**Higenamine**

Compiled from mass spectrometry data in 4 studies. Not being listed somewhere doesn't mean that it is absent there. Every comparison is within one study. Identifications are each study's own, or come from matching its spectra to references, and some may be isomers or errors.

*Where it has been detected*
- plant tissue (Aconitum carmichaelii)	1 study
- plant tissue (Cinnamomum camphora)	1 study
- plant tissue (Coptis chinensis)	1 study
- mother bulb (Corydalis yanhusuo)	1 study
- son bulb (Corydalis yanhusuo)	1 study
- plant tissue (Laurus nobilis)	1 study
- leaf (Nelumbo nucifera)	1 study
- plant extract (Piper fimbriulatum)	1 study

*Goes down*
- maturity period vs expansion period [mother bulbs of field-grown Corydalis yanhusuo]: 11-fold (n=3)
- maturity period vs expansion period [son bulbs of field-grown Corydalis yanhusuo]: 16-fold (n=3)